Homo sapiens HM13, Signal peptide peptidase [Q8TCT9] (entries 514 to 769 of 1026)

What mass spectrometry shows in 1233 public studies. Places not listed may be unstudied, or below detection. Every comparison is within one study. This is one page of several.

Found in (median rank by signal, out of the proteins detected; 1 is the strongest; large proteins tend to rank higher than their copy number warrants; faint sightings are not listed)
- vertebra	no. 1800 of 5700 (1 study)
- C-28/I2 cells	no. 1400 of 3800 (1 study)
- RPTEC/TERT1 cells	no. 1500 of 4000 (1 study)
- brain organoids (Homo sapiens with Oropouche virus)	no. 1700 of 5200 (1 study)
- nasal epithelium ALI culture (Homo sapiens with Severe acute respiratory syndrome coronavirus 2)	no. 1500 of 4300 (1 study)
- Ewing sarcoma xenograft tumors (Homo sapiens with Mus musculus)	no. 1700 of 5600 (1 study)
- vertebra bone marrow	no. 1700 of 5400 (1 study)
- induced neurons	no. 1800 of 5900 (5 studies, 1500 to 2400)
- esophagus	no. 1600 of 4600 (4 studies, 400 to 2100)
- OCI-AML2 cells	no. 1700 of 5200 (2 studies, 1300 to 2100)
- pancreatic tumor	no. 1700 of 5100 (4 studies, 1000 to 2100)
- urine	no. 1100 of 2300 (1 study)
- HPAC cells	no. 1500 of 4300 (2 studies, 1500 to 1600)
- Kasumi-1 cells	no. 1700 of 5200 (2 studies, 1600 to 1800)
- CCRF-CEM cells	no. 1400 of 3600 (1 study)
- primary hepatocytes	no. 1800 of 5400 (2 studies, 1100 to 2400)
- A549 cells (Homo sapiens with Severe acute respiratory syndrome coronavirus 2)	no. 1500 of 4100 (4 studies, 1100 to 3000)
- colon organoids	no. 1800 of 5400 (2 studies, 1400 to 2100)
- iPSC-derived midbrain progenitor cells	no. 2000 of 6700 (1 study)
- HMEC-1 cells	no. 1400 of 3300 (1 study)
- HFFF-TERT fibroblasts (Homo sapiens with Vaccinia virus)	no. 2000 of 6900 (2 studies)
- neural progenitor cells	no. 2100 of 7300 (3 studies, 1100 to 3000)
- lung	no. 1700 of 4700 (5 studies, 960 to 2900)
- melanoma	no. 2100 of 7300 (3 studies, 1500 to 2300)
- Burkitt lymphoma tumor	no. 1700 of 4900 (1 study)
- HPB-ALL cells	no. 1400 of 3200 (1 study)
- skin mast cells	no. 1300 of 2900 (1 study)
- H4 neuroglioma cells	no. 1400 of 3500 (1 study)
- HFFF-TERT fibroblasts (Homo sapiens with Human betaherpesvirus 5)	no. 2000 of 7000 (2 studies, 1500 to 2600)
- SW480 and SW620 cells	no. 1500 of 3700 (1 study)
- amnion	no. 1100 of 2100 (1 study)
- NB4 cells	no. 1900 of 6000 (1 study)
- TT cells	no. 2200 of 8100 (1 study)
- iPSC-derived cortical neurons	no. 1800 of 5500 (2 studies, 1600 to 2100)
- KBM-7 cells	no. 2200 of 7500 (1 study)
- testis	no. 1900 of 5700 (1 study)
- VCaP cells	no. 2000 of 6300 (2 studies, 1200 to 2700)
- nasal mucosa	no. 1600 of 4000 (1 study)
- cancer cell lines	no. 2000 of 6600 (1 study)
- HFFF2 cells	no. 2000 of 6700 (1 study)
- ACHN cells	no. 1500 of 3400 (1 study)
- meninges	no. 1200 of 2400 (1 study)
- neutrophils	no. 1400 of 3000 (5 studies, 1100 to 1700)
- nasal epithelium ALI culture	no. 1600 of 4300 (1 study)
- double-positive cells	no. 1900 of 5800 (1 study)
- mesangial cells	no. 2100 of 6800 (1 study)
- Ishikawa cells	no. 1900 of 5400 (2 studies, 740 to 3000)
- endothelial cells	no. 1700 of 4300 (1 study)
- SK-N-BE(2)-C cells	no. 1800 of 4700 (1 study)
- SUP-T1 cells	no. 1300 of 2700 (2 studies, 1100 to 1500)
- 22Rv1 cells	no. 1800 of 5200 (7 studies, 1200 to 2600)
- epidermal keratinocytes	no. 1500 of 3400 (2 studies, 530 to 2500)
- thyroid gland	no. 1600 of 4100 (2 studies, 1300 to 2000)
- GSC456 glioblastoma stem cells	no. 2100 of 7000 (1 study)
- Huh7 xenograft tumor (Homo sapiens with Mus musculus)	no. 1700 of 4400 (1 study)
- articular chondrocytes	no. 2200 of 7200 (1 study)
- kidney cortex	no. 1800 of 4600 (2 studies, 1500 to 2000)
- hepatocyte spheroids	no. 1500 of 3200 (3 studies, 940 to 1600)
- BJ-5ta cells	no. 2100 of 6400 (1 study)
- craniopharyngioma	no. 1600 of 3600 (1 study)
- proximal colon	no. 1000 of 1600 (1 study)
- diffuse intrinsic pontine glioma cells	no. 1500 of 3300 (1 study)
- carotid atherosclerotic plaque	no. 1700 of 4400 (1 study)
- ascending colon	no. 1300 of 2300 (1 study)
- AsPC-1 cells	no. 1700 of 4000 (3 studies, 1300 to 2700)
- neural stem cell spheroids	no. 1400 of 2600 (1 study)
- breast	no. 2000 of 5900 (3 studies, 1500 to 2000)
- MCF7-TR cells	no. 1500 of 3100 (1 study)
- colon	no. 1800 of 4400 (5 studies, 970 to 2800)
- PL45 cells	no. 1300 of 2500 (1 study)
- HFFF-TERT fibroblasts	no. 2200 of 6900 (2 studies, 2100 to 2400)
- mammary xenograft tumor (Homo sapiens with Mus musculus)	no. 2400 of 8100 (1 study)
- acute myeloid leukemia cells	no. 1800 of 4300 (1 study)
- embryonic stem cells	no. 2300 of 7200 (5 studies, 1500 to 4600)
- brainstem	no. 1700 of 4000 (1 study)
- D283 Med cells	no. 2700 of 9600 (1 study)
- pancreatic tumor epithelium	no. 1500 of 3200 (1 study)
- placental villi (Homo sapiens with Zika virus)	no. 1600 of 3200 (1 study)
- cervical squamous cell carcinoma cells	no. 2200 of 6300 (1 study)
- Expi293F cells	no. 1600 of 3400 (1 study)
- NCI-H292 cells	no. 1200 of 2000 (1 study)
- monocyte-derived dendritic cells	no. 1300 of 2100 (1 study)
- ovarian clear cell carcinoma cells	no. 2200 of 6100 (1 study)
- midbrain organoids	no. 2200 of 6300 (1 study)
- colorectal adenoma	no. 2000 of 5200 (2 studies)
- adipose tissue mast cells	no. 1500 of 3000 (1 study)
- synovial fibroblasts	no. 2100 of 6000 (1 study)
- HCC1937 cells	no. 1800 of 4100 (1 study)
- esophageal epithelium	no. 1400 of 2500 (1 study)
- ALL-SIL cells	no. 1600 of 3300 (1 study)
- P12-ICHIKAWA cells	no. 1600 of 3300 (1 study)
- differentiated neural progenitor cells	no. 2200 of 5900 (1 study)
- meningioma	no. 1300 of 2100 (1 study)
- SCC61 cells	no. 1600 of 3300 (1 study)
- bone marrow mesenchymal progenitor cells	no. 1700 of 3500 (1 study)
- C1R cells	no. 1400 of 2200 (1 study)
- MDA-MB-415 cells	no. 1800 of 4000 (1 study)
- internal thoracic artery endothelial cells	no. 1600 of 3000 (1 study)
- DKFZ-BT40 cells	no. 2200 of 5600 (1 study)
- LOUCY cells	no. 1700 of 3600 (1 study)
- SK-N-SH cells (Homo sapiens with Japanese encephalitis virus)	no. 1600 of 3200 (1 study)
- HFFF-TERT fibroblasts (Homo sapiens with human cytomegalovirus)	no. 2500 of 7300 (1 study)
- HK-2 cells (Homo sapiens with Severe acute respiratory syndrome coronavirus 2)	no. 1900 of 4300 (1 study)
- pelvis	no. 2200 of 5400 (1 study)
- kidney	no. 1800 of 3900 (3 studies, 810 to 2600)
- PEER cells	no. 1700 of 3400 (1 study)
- iPSC-derived retinal pigment epithelium	no. 2600 of 7600 (1 study)
- medulloblastoma	no. 2600 of 7700 (2 studies, 1800 to 3300)
- BeWo b30 cells	no. 1900 of 4000 (1 study)
- mitral valve	no. 1600 of 3000 (1 study)
- CFPAC-1 cells	no. 1400 of 2300 (1 study)
- H4 cells	no. 2100 of 5100 (1 study)
- colon submucosa/wall	no. 1600 of 3000 (1 study)
- cerebellum	no. 1800 of 3700 (3 studies, 1500 to 2600)
- honeycomb cyst airway	no. 1800 of 3500 (1 study)
- Hep3B2.1-7 cells	no. 2400 of 6600 (1 study)
- SK-N-SH cells (Homo sapiens with West Nile virus)	no. 1700 of 3200 (1 study)
- RS4;11 cells	no. 2300 of 5800 (1 study)
- HepaRG cells	no. 1500 of 2400 (1 study)
- MOLT-4 cells	no. 2300 of 5600 (2 studies, 1600 to 2900)
- neurons	no. 2300 of 5800 (1 study)
- brain	no. 2200 of 5100 (3 studies, 1900 to 3500)
- pancreatic duct-like organoids	no. 2200 of 5200 (2 studies, 1700 to 2700)
- SUIT-2 cells	no. 1500 of 2500 (1 study)
- RT-112 cells	no. 1500 of 2600 (1 study)
- circulating osteoprogenitor cells	no. 1600 of 2900 (1 study)
- BJ fibroblasts	no. 1500 of 2500 (1 study)
- embryoid bodies	no. 2600 of 7200 (1 study)
- lentoid bodies	no. 2900 of 8700 (1 study)
- luminal progenitor cells	no. 2400 of 5800 (1 study)
- epithelial cells	no. 1600 of 2900 (1 study)
- SaOS-2 cells	no. 2600 of 7000 (1 study)
- HPDE cells	no. 1600 of 2500 (1 study)
- HSB-2 cells	no. 1800 of 3300 (1 study)
- cortical organoids	no. 2200 of 4900 (4 studies, 1300 to 2800)
- placental villi	no. 1800 of 3200 (1 study)
- epithelium overlying fibroblastic foci	no. 1600 of 2500 (1 study)
- teratoma	no. 1800 of 3400 (1 study)
- small airway	no. 1600 of 2600 (1 study)
- uterine fluid	no. 1600 of 2400 (1 study)
- infrarenal aorta	no. 1500 of 2300 (1 study)
- HFF-1 cells (Homo sapiens with Monkeypox virus)	no. 1800 of 3000 (1 study)
- SK-N-SH cells	no. 1800 of 3300 (1 study)
- myoblasts (Homo sapiens with Zika virus)	no. 1900 of 3300 (1 study)
- BxPC-3 cells	no. 1900 of 3300 (3 studies, 1100 to 1900)
- myoblasts	no. 1700 of 2700 (2 studies, 1300 to 2100)
- WaGa cells (Homo sapiens with Merkel cell polyomavirus)	no. 2100 of 4200 (1 study)
- fibroblasts (Homo sapiens with human cytomegalovirus)	no. 2700 of 6600 (1 study)
- MOLT-16 cells	no. 1900 of 3400 (1 study)
- lymphoblastoid cells	no. 2000 of 3600 (2 studies, 1300 to 2700)
- CD4+CCR6+ T cells	no. 2300 of 5000 (1 study)
- SW48 cells	no. 1900 of 3400 (1 study)
- rectal cancer	no. 2100 of 4000 (1 study)
- KARPAS-45 cells	no. 2000 of 3400 (1 study)
- VM-Cub-1 cells	no. 1700 of 2400 (1 study)
- intrahepatic cholangiocarcinoma cell lines	no. 1800 of 2700 (1 study)
- oral squamous cell carcinoma	no. 2300 of 4600 (1 study)
- JSQ-3 cells	no. 2000 of 3300 (1 study)
- renal proximal tubular epithelial cells	no. 3000 of 7500 (1 study)
- pelvis bone marrow	no. 2600 of 5500 (1 study)
- TEX cells	no. 2800 of 6800 (1 study)
- heart	no. 2100 of 3500 (2 studies, 1500 to 2600)
- choroid plexus organoids	no. 2800 of 6300 (1 study)
- hematopoietic stem cells	no. 2100 of 3500 (1 study)
- renal proximal tubular epithelial cells (Homo sapiens with BK polyomavirus)	no. 3000 of 7500 (1 study)
- femoral artery	no. 2100 of 3600 (1 study)
- H1792 cells	no. 1900 of 2900 (1 study)
- Ewing sarcoma cells	no. 3000 of 7300 (1 study)
- SeAx cells	no. 2100 of 3500 (1 study)
- fibroblastic foci	no. 1900 of 2700 (1 study)
- A431/CCKBR cells	no. 2200 of 3500 (1 study)
- skin tumor	no. 3000 of 6500 (1 study)
- low-density neutrophils	no. 2100 of 3200 (1 study)
- OV81.2 cells	no. 3200 of 7200 (1 study)
- medulloblastoma tumor	no. 3400 of 8300 (1 study)
- cerebral cortex	no. 3000 of 6100 (2 studies, 2100 to 3800)
- paraganglioma	no. 2200 of 3500 (1 study)
- hippocampal graft (Homo sapiens with Mus musculus)	no. 3400 of 7600 (1 study)
- fibroblasts (Homo sapiens with Murine respirovirus)	no. 3300 of 7300 (1 study)
- PeTa cells	no. 2400 of 3700 (1 study)
- kidney tubulointerstitium	no. 3200 of 6800 (1 study)
- kidney tubules	no. 2800 of 5000 (1 study)
- T2 cells	no. 2700 of 4700 (1 study)
- SQ20B cells	no. 2300 of 3200 (1 study)
- PNT1A cells	no. 2900 of 5300 (1 study)
- high-grade glioma	no. 2700 of 4600 (1 study)
- THP-1 cells (Homo sapiens with Semliki Forest virus)	no. 2800 of 4900 (1 study)
- fibroblasts (Homo sapiens with Human betaherpesvirus 5)	no. 3300 of 6900 (1 study)
- MKL-1 cells (Homo sapiens with Merkel cell polyomavirus)	no. 2500 of 3900 (1 study)
- NT2-D1 cells	no. 2800 of 4800 (1 study)
- prefrontal cortex	no. 3800 of 8500 (1 study)
- THP-1 macrophages (Homo sapiens with Vaccinia virus)	no. 3500 of 7200 (1 study)
- Flp-In 293 cells	no. 3600 of 7700 (1 study)
- HLE-B3 cells	no. 2800 of 4600 (1 study)
- myocardium	no. 3200 of 6000 (1 study)
- interventricular septum	no. 3100 of 5400 (1 study)
- ChiPS4 cells	no. 2600 of 3900 (1 study)
- AC16 cells (Homo sapiens with Severe acute respiratory syndrome coronavirus 2)	no. 2900 of 4400 (1 study)
- cardiac organoids	no. 3200 of 5200 (2 studies, 2600 to 3700)
- heart left ventricle	no. 3600 of 6800 (2 studies, 3300 to 3900)
- intestinal epithelial cell monolayers	no. 3300 of 5500 (1 study)
- temporal cortex	no. 3300 of 5300 (1 study)
- dental pulp stem cells	no. 3000 of 4400 (1 study)
- low-grade serous ovarian carcinoma cell lines	no. 3300 of 5500 (1 study)
- HaCaT cells (Homo sapiens with Human alphaherpesvirus 1)	no. 3500 of 5800 (1 study)
- colon cancer cells	no. 3700 of 6100 (1 study)
- RC-K8 cells	no. 4200 of 7800 (1 study)
- urothelial cells (Homo sapiens with BK polyomavirus)	no. 4400 of 7500 (1 study)
- urothelial cells	no. 4400 of 7500 (1 study)
- left ventricle	no. 4300 of 6700 (2 studies, 4000 to 4600)

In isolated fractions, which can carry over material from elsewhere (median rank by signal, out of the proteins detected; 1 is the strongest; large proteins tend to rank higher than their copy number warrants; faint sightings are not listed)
- MM.1S cells, cell surface	no. 37 of 2900 (1 study)
- A549 cells, late endosomes (Homo sapiens with Influenza A virus)	no. 100 of 7200 (1 study)
- HEK293T cells, REEP5-positive ER membrane vesicles	no. 89 of 3700 (1 study)
- A549 cells, early endosomes (Homo sapiens with Influenza A virus)	no. 140 of 7400 (1 study)
- HEK293T cells, SEC61b-positive ER membrane vesicles	no. 67 of 1700 (1 study)
- K562 cells, SMA-resistant membranes	no. 61 of 710 (1 study)
- metastatic melanoma tissue, extracellular vesicles	no. 180 of 6000 (1 study)
- THP-1 macrophages, lipid droplets	no. 98 of 1600 (1 study)
- myeloma plasma cells, cell surface	no. 110 of 2000 (1 study)
- P493-6 cells, membranes	no. 140 of 2700 (1 study)
- kidney organoids, cell surface	no. 52 of 350 (1 study)
- HL-60 cells, SMA-resistant membranes	no. 110 of 1400 (1 study)
- iPSC-derived cardiac fibroblast matrix, decellularized extracellular matrix	no. 230 of 5700 (1 study)
- SHEP21N cells, membranes	no. 190 of 3200 (1 study)
- lung adenocarcinoma cell lines, membranes	no. 160 of 2200 (1 study)
- 16HBE14o- cells, microvesicles	no. 220 of 3800 (1 study)
- glioblastoma cells, mitochondria-associated membranes	no. 320 of 7500 (1 study)
- MRC-5 cells, extracellular vesicles	no. 110 of 830 (1 study)
- K562 cells, lysosomes	no. 240 of 3700 (1 study)
- Jurkat cells, SMA-resistant membranes	no. 150 of 1500 (1 study)
- rhabdomyosarcoma cells, membranes	no. 280 of 4500 (1 study)
- lung, extracellular vesicles	no. 220 of 1800 (1 study)
- Ewing sarcoma xenograft tumors, plasma membrane (Homo sapiens with Mus musculus)	no. 220 of 1800 (1 study)
- N/TERT keratinocytes, cell surface	no. 280 of 2800 (1 study)
- KG-1a cells, SMA-resistant membranes	no. 280 of 2700 (1 study)
- HEK293F cells, microsomes	no. 320 of 3500 (1 study)
- dermal fibroblasts, extracellular matrix	no. 210 of 1400 (1 study)
- HEK293 cells, soluble fraction	no. 360 of 4300 (1 study)
- PNT2 cells, membranes	no. 310 of 3000 (1 study)
- foreskin fibroblasts, cytoplasm	no. 440 of 5900 (1 study)
- RPMI 8226 cells, cell surface	no. 310 of 2900 (2 studies, 210 to 410)
- OVCAR-8 cells, cell surface	no. 210 of 1300 (1 study)
- MRC-5 cells, membranes	no. 310 of 2800 (1 study)
- plasma cells, cell surface	no. 360 of 3500 (1 study)
- Huh7 cells, cytoplasm	no. 460 of 5700 (1 study)
- IMR-90 cells, soluble fraction	no. 510 of 7100 (1 study)
- HEK293T cells, lysosomes	no. 320 of 2700 (1 study)
- U2OS cells, mitochondria-enriched membranes	no. 380 of 3900 (1 study)
- ARPE-19 cells, late endosomes	no. 300 of 2400 (1 study)
- HEK293 cells, mitochondria	no. 460 of 5200 (4 studies, 220 to 880)
- 16HBE14o- cells, microvesicles (Homo sapiens with Mycobacteroides abscessus)	no. 430 of 4500 (1 study)
- fibroblasts, mitochondria-enriched membranes	no. 360 of 3100 (1 study)
- induced pluripotent stem cells, mitochondria-enriched membranes	no. 370 of 3300 (1 study)
- virions (Human betaherpesvirus 5 with Homo sapiens)	no. 280 of 1800 (1 study)
- MDA-MB-231 cells, membranes	no. 460 of 4300 (1 study)
- BEAS-2B cells, cytoplasm	no. 440 of 3800 (1 study)